Os09g0284400 (GrpE protein homolog) in Oryza sativa

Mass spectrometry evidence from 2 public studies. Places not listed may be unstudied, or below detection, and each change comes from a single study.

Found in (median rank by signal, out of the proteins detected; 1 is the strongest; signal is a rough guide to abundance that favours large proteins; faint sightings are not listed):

- cultured cells  no. 410 of 1900 (1 study)
- seed  no. 2200 of 6000 (1 study)
- leaf  no. 3200 of 7800 (1 study)

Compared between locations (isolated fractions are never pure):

- Oryza sativa; seed vs leaf: 1.5× higher (n=3)